# Glycine max LOC100798469 (RanBD1 domain-containing protein) [I1LDC1]

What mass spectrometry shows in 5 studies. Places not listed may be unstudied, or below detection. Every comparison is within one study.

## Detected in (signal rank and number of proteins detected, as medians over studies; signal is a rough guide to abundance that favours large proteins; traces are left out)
alternative protein food  #500 of 4300 (1 study)
radicle  #850 of 3100 (1 study)
leaf  #1200 of 4500 (2 studies, 740 to 1600)
root  #1800 of 5500 (1 study)